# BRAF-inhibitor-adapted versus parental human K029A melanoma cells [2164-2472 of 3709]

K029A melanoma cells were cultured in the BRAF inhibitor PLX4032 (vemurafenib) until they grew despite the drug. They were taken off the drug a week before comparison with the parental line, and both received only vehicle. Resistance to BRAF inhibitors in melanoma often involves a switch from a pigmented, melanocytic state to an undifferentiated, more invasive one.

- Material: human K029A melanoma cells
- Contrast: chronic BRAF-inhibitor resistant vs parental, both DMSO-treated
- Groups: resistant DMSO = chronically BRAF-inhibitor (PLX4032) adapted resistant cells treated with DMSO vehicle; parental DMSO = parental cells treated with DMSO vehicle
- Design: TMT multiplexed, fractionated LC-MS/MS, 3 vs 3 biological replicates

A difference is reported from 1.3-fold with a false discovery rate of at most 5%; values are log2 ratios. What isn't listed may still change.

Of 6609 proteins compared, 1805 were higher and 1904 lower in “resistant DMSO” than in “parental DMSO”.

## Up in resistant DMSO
gene	name	log2_ratio	consistent_replicates
ZNHIT1	Zinc finger HIT domain-containing protein 1	+0.7	3/3
LUZP1	Leucine zipper protein 1	+0.7	3/3
NCDN	Neurochondrin	+0.7	3/3
MRGBP	MRG/MORF4L-binding protein	+0.7	3/3
POLG2	DNA polymerase subunit gamma-2	+0.7	3/3
CXCL8	Interleukin-8	+0.7	3/3
TAX1BP3	Tax1-binding protein 3	+0.7	3/3
CPSF7	Cleavage and polyadenylation specificity factor subunit 7	+0.7	3/3
ROBO1	Roundabout homolog 1	+0.7	3/3
GOLGA7	Golgin subfamily A member 7	+0.7	3/3
LPCAT1	Lysophosphatidylcholine acyltransferase 1	+0.7	3/3
KANK2	KN motif and ankyrin repeat domain-containing protein 2	+0.7	3/3
DDA1	DET1- and DDB1-associated protein 1	+0.7	3/3
CRTC2	CREB-regulated transcription coactivator 2	+0.7	3/3
DNAJC2	DnaJ homolog subfamily C member 2	+0.7	3/3
ABR	Active breakpoint cluster region-related protein	+0.7	3/3
IBA57	Iron-sulfur cluster assembly factor IBA57, mitochondrial	+0.7	3/3
TRMT61A	tRNA (adenine(58)-N(1))-methyltransferase catalytic subunit TRMT61A	+0.7	3/3
AARS1	Alanine--tRNA ligase, cytoplasmic	+0.7	3/3
CDK7	Cyclin-dependent kinase 7	+0.7	3/3
NSMCE2	E3 SUMO-protein ligase NSE2	+0.7	3/3
STK4	Serine/threonine-protein kinase 4	+0.7	3/3
YWHAE	14-3-3 protein epsilon	+0.7	3/3
YBX3	Y-box-binding protein 3	+0.7	3/3
DHFR	Dihydrofolate reductase	+0.7	3/3
METTL14	N(6)-adenosine-methyltransferase non-catalytic subunit METTL14	+0.7	3/3
EAF1	ELL-associated factor 1	+0.7	3/3
MAGOHB	Protein mago nashi homolog 2	+0.7	3/3
DHODH	Dihydroorotate dehydrogenase (quinone), mitochondrial	+0.7	3/3
FADS1	Fatty acid desaturase 1	+0.7	3/3
ACOX3	Peroxisomal acyl-coenzyme A oxidase 3	+0.7	3/3
IPO4	Importin-4	+0.7	3/3
FNDC3B	Fibronectin type III domain-containing protein 3B	+0.7	3/3
TRIM24	Transcription intermediary factor 1-alpha	+0.7	3/3
GINS4	DNA replication complex GINS protein SLD5	+0.7	3/3
GPN2	GPN-loop GTPase 2	+0.7	3/3
LTN1	E3 ubiquitin-protein ligase listerin	+0.7	3/3
CLINT1	Clathrin interactor 1	+0.7	3/3
SETDB1	Histone-lysine N-methyltransferase SETDB1	+0.7	3/3
OCIAD1	OCIA domain-containing protein 1	+0.7	3/3
TADA1	Transcriptional adapter 1	+0.7	3/3
NOC3L	Nucleolar complex protein 3 homolog	+0.7	3/3
FRA10AC1	Protein FRA10AC1	+0.7	3/3
HAUS1	HAUS augmin-like complex subunit 1	+0.7	3/3
PRMT5	Protein arginine N-methyltransferase 5	+0.7	3/3
RCOR1	REST corepressor 1	+0.7	3/3
NDUFB7	NADH dehydrogenase [ubiquinone] 1 beta subcomplex subunit 7	+0.7	3/3
TTC31	Tetratricopeptide repeat protein 31	+0.7	3/3
DNTTIP1	Deoxynucleotidyltransferase terminal-interacting protein 1	+0.7	3/3
WDR47	WD repeat-containing protein 47	+0.7	3/3
WDR18	WD repeat-containing protein 18	+0.7	3/3
SENP3	Sentrin-specific protease 3	+0.7	3/3
SF3B5	Splicing factor 3B subunit 5	+0.7	3/3
NOB1	RNA-binding protein NOB1	+0.7	3/3
ASMTL	Probable bifunctional dTTP/UTP pyrophosphatase/methyltransferase protein	+0.7	3/3
HNRNPUL2	Heterogeneous nuclear ribonucleoprotein U-like protein 2	+0.7	3/3
KNSTRN	Small kinetochore-associated protein	+0.7	3/3
SCAF1	Splicing factor, arginine/serine-rich 19	+0.7	3/3
SMG6	Telomerase-binding protein EST1A	+0.7	3/3
E7ENQ6	NADH dehydrogenase [ubiquinone] 1 alpha subcomplex subunit 13	+0.7	3/3
ARFRP1	ADP-ribosylation factor-related protein 1	+0.7	3/3
ESYT2	Extended synaptotagmin-2	+0.7	3/3
PAICS	Bifunctional phosphoribosylaminoimidazole carboxylase/phosphoribosylaminoimidazole succinocarboxamide synthetase	+0.7	3/3
SF3B4	Splicing factor 3B subunit 4	+0.6	3/3
B4GALT7	Beta-1,4-galactosyltransferase 7	+0.6	3/3
A0A096LPI6	Uncharacterized protein	+0.6	3/3
MAT2B	Methionine adenosyltransferase 2 subunit beta	+0.6	3/3
RAI14	Ankycorbin	+0.6	3/3
CYLD	Ubiquitin carboxyl-terminal hydrolase CYLD	+0.6	3/3
REXO2	Oligoribonuclease, mitochondrial	+0.6	3/3
MT-CO2	Cytochrome c oxidase subunit 2	+0.6	3/3
NDUFV3	NADH dehydrogenase [ubiquinone] flavoprotein 3, mitochondrial	+0.6	3/3
ZW10	Centromere/kinetochore protein zw10 homolog	+0.6	3/3
QTRT1	Queuine tRNA-ribosyltransferase catalytic subunit 1	+0.6	3/3
RBM8A	RNA-binding protein 8A	+0.6	3/3
RIOK1	Serine/threonine-protein kinase RIO1	+0.6	3/3
CALCOCO1	Calcium-binding and coiled-coil domain-containing protein 1	+0.6	3/3
UBE2M	NEDD8-conjugating enzyme Ubc12	+0.6	3/3
VPS4A	Vacuolar protein sorting-associated protein 4A	+0.6	3/3
CCDC124	Coiled-coil domain-containing protein 124	+0.6	3/3
MYO1G	Unconventional myosin-Ig	+0.6	3/3
ZNF592	Zinc finger protein 592	+0.6	3/3
CRLF3	Cytokine receptor-like factor 3	+0.6	3/3
PSME3	Proteasome activator complex subunit 3	+0.6	3/3
GPN1	GPN-loop GTPase 1	+0.6	3/3
POGLUT1	Protein O-glucosyltransferase 1	+0.6	3/3
DNMT1	DNA (cytosine-5)-methyltransferase 1	+0.6	3/3
KMT2A	Histone-lysine N-methyltransferase 2A	+0.6	3/3
TCP1	T-complex protein 1 subunit alpha	+0.6	3/3
TXNDC15	Thioredoxin domain-containing protein 15	+0.6	3/3
RNASEH2C	Ribonuclease H2 subunit C	+0.6	3/3
ERCC4	DNA repair endonuclease XPF	+0.6	3/3
LSM4	U6 snRNA-associated Sm-like protein LSm4	+0.6	3/3
FMNL3	Formin-like protein 3	+0.6	3/3
CASKIN2	Caskin-2	+0.6	3/3
FKBPL	FK506-binding protein-like	+0.6	3/3
ABCE1	ATP-binding cassette sub-family E member 1	+0.6	3/3
CRTAP	Cartilage-associated protein	+0.6	3/3
URM1	Ubiquitin-related modifier 1	+0.6	3/3
IRF3	Interferon regulatory factor 3	+0.6	3/3
ENY2	Transcription and mRNA export factor ENY2	+0.6	3/3
BTF3L4	Transcription factor BTF3 homolog 4	+0.6	3/3
MAGED1	Melanoma-associated antigen D1	+0.6	3/3
FAM208B	Protein FAM208B	+0.6	3/3
KPNA5	Importin subunit alpha-6	+0.6	3/3
LRRC41	Leucine-rich repeat-containing protein 41	+0.6	3/3
USP4	Ubiquitin carboxyl-terminal hydrolase 4	+0.6	3/3
GTF2A2	Transcription initiation factor IIA subunit 2	+0.6	3/3
ZBTB3	Zinc finger and BTB domain-containing protein 3	+0.6	3/3
BCL10	B-cell lymphoma/leukemia 10	+0.6	3/3
CTU1	Cytoplasmic tRNA 2-thiolation protein 1	+0.6	3/3
GLRX	Glutaredoxin-1	+0.6	3/3
CHD9	Chromodomain-helicase-DNA-binding protein 9	+0.6	3/3
DYNC2LI1	Cytoplasmic dynein 2 light intermediate chain 1	+0.6	3/3
LYRM2	LYR motif-containing protein 2	+0.6	3/3
GFUS	GDP-L-fucose synthase	+0.6	3/3
CHRAC1	Chromatin accessibility complex protein 1	+0.6	3/3
HAUS3	HAUS augmin-like complex subunit 3	+0.6	3/3
HMGB2	High mobility group protein B2	+0.6	3/3
PAFAH1B1	Platelet-activating factor acetylhydrolase IB subunit beta	+0.6	3/3
PLEKHA4	Pleckstrin homology domain-containing family A member 4	+0.6	3/3
CFAP298	Cilia- and flagella-associated protein 298	+0.6	3/3
EPN1	Epsin-1	+0.6	3/3
PARN	Poly(A)-specific ribonuclease PARN	+0.6	3/3
ZMYM2	Zinc finger MYM-type protein 2	+0.6	3/3
DPM3	Dolichol-phosphate mannosyltransferase subunit 3	+0.6	3/3
GFER	FAD-linked sulfhydryl oxidase ALR	+0.6	3/3
DIMT1	Dimethyladenosine transferase	+0.6	3/3
GOT2	Aspartate aminotransferase, mitochondrial	+0.6	3/3
CCT3	T-complex protein 1 subunit gamma	+0.6	3/3
METTL17	Ribosome assembly protein METTL17, mitochondrial	+0.6	3/3
COPS8	COP9 signalosome complex subunit 8	+0.6	3/3
IFIT3	Interferon-induced protein with tetratricopeptide repeats 3	+0.6	3/3
PPID	Peptidyl-prolyl cis-trans isomerase D	+0.6	3/3
DNM2	Dynamin-2	+0.6	3/3
METTL26	Methyltransferase-like 26	+0.6	3/3
TCAF1	TRPM8 channel-associated factor 1	+0.6	3/3
MED28	Mediator of RNA polymerase II transcription subunit 28	+0.6	3/3
ERCC6L	DNA excision repair protein ERCC-6-like	+0.6	3/3
KDM6A	Lysine-specific demethylase 6A	+0.6	3/3
PARP12	Protein mono-ADP-ribosyltransferase PARP12	+0.6	3/3
ARL3	ADP-ribosylation factor-like protein 3	+0.6	3/3
UGGT2	UDP-glucose:glycoprotein glucosyltransferase 2	+0.6	3/3
PPP5C	Serine/threonine-protein phosphatase 5	+0.6	3/3
CERS2	Ceramide synthase 2	+0.6	3/3
TRMT6	tRNA (adenine(58)-N(1))-methyltransferase non-catalytic subunit TRM6	+0.6	3/3
TRIOBP	TRIO and F-actin-binding protein	+0.6	3/3
HEATR6	HEAT repeat-containing protein 6	+0.6	3/3
FAM120B	Constitutive coactivator of peroxisome proliferator-activated receptor gamma	+0.6	3/3
RMI1	RecQ-mediated genome instability protein 1	+0.6	3/3
NOP14	Nucleolar protein 14	+0.6	3/3
TAF7	Transcription initiation factor TFIID subunit 7	+0.6	3/3
TMEM186	Transmembrane protein 186	+0.6	3/3
TSEN34	tRNA-splicing endonuclease subunit Sen34	+0.6	3/3
TMEM205	Transmembrane protein 205	+0.6	3/3

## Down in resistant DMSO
gene	protein_name	log2_ratio	consistent_replicates
SSR1	Translocon-associated protein subunit alpha	-0.8	3/3
MELK	Maternal embryonic leucine zipper kinase	-0.8	3/3
TMX2	Thioredoxin-related transmembrane protein 2	-0.8	3/3
AFDN	Afadin	-0.8	3/3
DDI2	Protein DDI1 homolog 2	-0.8	3/3
TMEM87A	Transmembrane protein 87A	-0.8	3/3
NTAN1	Protein N-terminal asparagine amidohydrolase	-0.8	3/3
STAG2	Cohesin subunit SA-2	-0.8	3/3
AP5B1	AP-5 complex subunit beta-1	-0.8	3/3
TRAPPC2L	Trafficking protein particle complex subunit 2-like protein	-0.8	3/3
VAMP7	Vesicle-associated membrane protein 7	-0.8	3/3
BLTP3B	Bridge-like lipid transfer protein family member 3B	-0.8	3/3
IL1RAP	Interleukin-1 receptor accessory protein	-0.8	3/3
MLEC	Malectin	-0.8	3/3
ANO10	Anoctamin-10	-0.8	3/3
CLASP2	CLIP-associating protein 2	-0.8	3/3
DNAJC19	Mitochondrial import inner membrane translocase subunit TIM14	-0.8	3/3
HSPE1	10 kDa heat shock protein, mitochondrial	-0.8	3/3
MTX2	Metaxin-2	-0.8	3/3
HNMT	Histamine N-methyltransferase	-0.8	3/3
OAS3	2'-5'-oligoadenylate synthase 3	-0.8	3/3
EIF4ENIF1	Eukaryotic translation initiation factor 4E transporter	-0.8	3/3
TOP3B	DNA topoisomerase 3-beta-1	-0.7	3/3
EEF1AKMT4-ECE2	EEF1AKMT4-ECE2 readthrough transcript protein	-0.7	3/3
GOLGA4	Golgin subfamily A member 4	-0.7	3/3
MXRA7	HBV PreS1-transactivated protein 1	-0.7	3/3
PLCH1	1-phosphatidylinositol 4,5-bisphosphate phosphodiesterase eta-1	-0.7	3/3
EHBP1	EH domain-binding protein 1	-0.7	3/3
SCP2	Sterol carrier protein 2	-0.7	3/3
NIPSNAP2	Protein NipSnap homolog 2	-0.7	3/3
RASSF7	Ras association domain-containing protein 7	-0.7	3/3
APTX	Aprataxin	-0.7	3/3
UPF3B	Regulator of nonsense transcripts 3B	-0.7	3/3
BMP2K	BMP-2-inducible protein kinase	-0.7	3/3
ARL1	ADP-ribosylation factor-like protein 1	-0.7	3/3
SLC27A4	Long-chain fatty acid transport protein 4	-0.7	3/3
FXR1	RNA-binding protein FXR1	-0.7	3/3
LZTR1	Leucine-zipper-like transcriptional regulator 1	-0.7	3/3
DYNLRB1	Dynein light chain roadblock-type 1	-0.7	3/3
C12orf45	NOP protein chaperone 1	-0.7	3/3
SFXN3	Sideroflexin	-0.7	3/3
WLS	Protein wntless homolog	-0.7	3/3
AP5Z1	AP-5 complex subunit zeta-1	-0.7	3/3
TTC13	Tetratricopeptide repeat protein 13	-0.7	3/3
INPP5B	Type II inositol 1,4,5-trisphosphate 5-phosphatase	-0.7	3/3
CHPT1	Cholinephosphotransferase 1	-0.7	3/3
DHTKD1	2-oxoadipate dehydrogenase complex component E1	-0.7	3/3
APAF1	Apoptotic protease-activating factor 1	-0.7	3/3
RGPD8	RANBP2-like and GRIP domain-containing protein 8	-0.7	3/3
BLOC1S5	Biogenesis of lysosome-related organelles complex 1 subunit 5	-0.7	3/3
USP47	Ubiquitin carboxyl-terminal hydrolase 47	-0.7	3/3
JADE2	E3 ubiquitin-protein ligase Jade-2	-0.7	3/3
APPL1	DCC-interacting protein 13-alpha	-0.7	3/3
NAPA	Alpha-soluble NSF attachment protein	-0.7	3/3
RXRA	Retinoic acid receptor RXR-alpha	-0.7	3/3
WDR81	WD repeat-containing protein 81	-0.7	3/3
CLASP1	CLIP-associating protein 1	-0.7	3/3
TM9SF4	Transmembrane 9 superfamily member 4	-0.7	3/3
PPIP5K1	Inositol hexakisphosphate and diphosphoinositol-pentakisphosphate kinase 1	-0.7	3/3
MOCS1	Molybdenum cofactor biosynthesis protein 1	-0.7	3/3
RAB5B	Ras-related protein Rab-5B	-0.7	3/3
CPTP	Ceramide-1-phosphate transfer protein	-0.7	3/3
TULP3	Tubby-related protein 3	-0.7	3/3
ATP6V0A2	V-type proton ATPase 116 kDa subunit a 2	-0.7	3/3
GALT	Galactose-1-phosphate uridylyltransferase	-0.7	3/3
OS9	Protein OS-9	-0.7	3/3
TCIRG1	V-type proton ATPase 116 kDa subunit a 3	-0.7	3/3
ICAM1	Intercellular adhesion molecule 1	-0.7	3/3
CGGBP1	CGG triplet repeat-binding protein 1	-0.7	3/3
TBL1XR1	F-box-like/WD repeat-containing protein TBL1XR1	-0.7	3/3
ATP5MC2	ATP synthase F(0) complex subunit C2, mitochondrial	-0.7	3/3
TMLHE	Trimethyllysine dioxygenase, mitochondrial	-0.7	3/3
DDX55	ATP-dependent RNA helicase DDX55	-0.7	3/3
ZFYVE19	Abscission/NoCut checkpoint regulator	-0.7	3/3
POMK	Protein O-mannose kinase	-0.7	3/3
RUBCN	Run domain Beclin-1-interacting and cysteine-rich domain-containing protein	-0.7	3/3
MAN1B1	Endoplasmic reticulum mannosyl-oligosaccharide 1,2-alpha-mannosidase	-0.7	3/3
ZNF24	Zinc finger protein 24	-0.7	3/3
STAT5A	Signal transducer and activator of transcription 5A	-0.7	3/3
RPP25L	Ribonuclease P protein subunit p25-like protein	-0.7	3/3
VAMP3	Vesicle-associated membrane protein 3	-0.7	3/3
PXMP2	Peroxisomal membrane protein 2	-0.7	3/3
FGD4	FYVE, RhoGEF and PH domain-containing protein 4	-0.7	3/3
PBK	Lymphokine-activated killer T-cell-originated protein kinase	-0.7	3/3
PTPRJ	Receptor-type tyrosine-protein phosphatase eta	-0.7	3/3
LRRFIP2	Leucine-rich repeat flightless-interacting protein 2	-0.7	3/3
TYW5	tRNA wybutosine-synthesizing protein 5	-0.7	3/3
CDC42BPA	Serine/threonine-protein kinase MRCK alpha	-0.7	3/3
PPP1R3D	Protein phosphatase 1 regulatory subunit 3D	-0.7	3/3
RHOA	Transforming protein RhoA	-0.7	3/3
RBM17	Splicing factor 45	-0.7	3/3
VPS11	Vacuolar protein sorting-associated protein 11 homolog	-0.7	3/3
USP8	Ubiquitin carboxyl-terminal hydrolase 8	-0.7	3/3
RPN1	Dolichyl-diphosphooligosaccharide--protein glycosyltransferase subunit 1	-0.7	3/3
LMAN2L	VIP36-like protein	-0.7	3/3
TMCO3	Transmembrane and coiled-coil domain-containing protein 3	-0.7	3/3
PIP4P1	Type 1 phosphatidylinositol 4,5-bisphosphate 4-phosphatase	-0.7	3/3
ECI1	Enoyl-CoA delta isomerase 1, mitochondrial	-0.7	3/3
ETFDH	Electron transfer flavoprotein-ubiquinone oxidoreductase, mitochondrial	-0.7	3/3
UFD1	Ubiquitin recognition factor in ER-associated degradation protein 1	-0.7	3/3
CENPI	Centromere protein I	-0.7	3/3
STARD3	StAR-related lipid transfer protein 3	-0.7	3/3
CCDC138	Coiled-coil domain-containing protein 138	-0.7	3/3
TSNAX	Translin-associated protein X	-0.7	3/3
ITPRIPL2	Inositol 1,4,5-trisphosphate receptor-interacting protein-like 2	-0.7	3/3
TMEM9	Transmembrane protein 9	-0.7	3/3
CNP	2',3'-cyclic-nucleotide 3'-phosphodiesterase	-0.7	3/3
SLIRP	SRA stem-loop-interacting RNA-binding protein, mitochondrial	-0.7	3/3
RTEL1	Regulator of telomere elongation helicase 1	-0.7	3/3
JAG1	Protein jagged-1	-0.7	3/3
DLG1	Disks large homolog 1	-0.7	3/3
PLEKHF1	Pleckstrin homology domain-containing family F member 1	-0.7	3/3
DYNC1LI2	Cytoplasmic dynein 1 light intermediate chain 2	-0.7	3/3
NEK9	Serine/threonine-protein kinase Nek9	-0.7	3/3
TM9SF2	Transmembrane 9 superfamily member 2	-0.7	3/3
PRP4K	Serine/threonine-protein kinase PRP4 homolog	-0.7	3/3
TACC1	Transforming acidic coiled-coil-containing protein 1	-0.7	3/3
FASN	Fatty acid synthase	-0.7	3/3
SLC35A5	UDP-sugar transporter protein SLC35A5	-0.7	3/3
NTPCR	Cancer-related nucleoside-triphosphatase	-0.7	3/3
IPO13	Importin-13	-0.7	3/3
CLIP2	CAP-Gly domain-containing linker protein 2	-0.7	3/3
ST13	Hsc70-interacting protein	-0.7	3/3
TBCD	Tubulin-specific chaperone D	-0.7	3/3
PTGR3	Prostaglandin reductase 3	-0.7	3/3
IDH3G	Isocitrate dehydrogenase [NAD] subunit gamma, mitochondrial	-0.7	3/3
PTPN9	Tyrosine-protein phosphatase non-receptor type 9	-0.7	3/3
LBR	Delta(14)-sterol reductase LBR	-0.7	3/3
RPS6KC1	Ribosomal protein S6 kinase delta-1	-0.7	3/3
NHSL1	NHS-like protein 1	-0.7	3/3
SLC44A1	Choline transporter-like protein 1	-0.7	3/3
RNF145	RING finger protein 145	-0.7	3/3
PPA1	Inorganic pyrophosphatase	-0.7	3/3
ASAP1	Arf-GAP with SH3 domain, ANK repeat and PH domain-containing protein 1	-0.7	3/3
CYTH1	Cytohesin-1	-0.7	3/3
PLS3	Plastin-3	-0.7	3/3
HNRNPH2	Heterogeneous nuclear ribonucleoprotein H2	-0.7	3/3
KLHL7	Kelch-like protein 7	-0.7	3/3
SFT2D3	Vesicle transport protein SFT2C	-0.7	3/3
NUDT1	Oxidized purine nucleoside triphosphate hydrolase	-0.7	3/3
RALB	Ras-related protein Ral-B	-0.7	3/3
CCDC117	Coiled-coil domain-containing protein 117	-0.7	3/3
UPRT	Uracil phosphoribosyltransferase homolog	-0.7	3/3
AGPS	Alkyldihydroxyacetonephosphate synthase, peroxisomal	-0.7	3/3
PKD2	Polycystin-2	-0.7	3/3
SLC25A33	Solute carrier family 25 member 33	-0.7	3/3
RAB3D	Ras-related protein Rab-3D	-0.7	3/3
ACADM	Acyl-Coenzyme A dehydrogenase, C-4 to C-12 straight chain, isoform CRA_a	-0.7	3/3
SLC39A7	Zinc transporter SLC39A7	-0.7	3/3
VPS41	Vacuolar protein sorting-associated protein 41 homolog	-0.7	3/3
TTL	Tubulin--tyrosine ligase	-0.7	3/3
NPHP3	Nephrocystin-3	-0.7	3/3
NQO2	Ribosyldihydronicotinamide dehydrogenase [quinone]	-0.7	3/3
CC2D1B	Coiled-coil and C2 domain-containing protein 1B	-0.7	3/3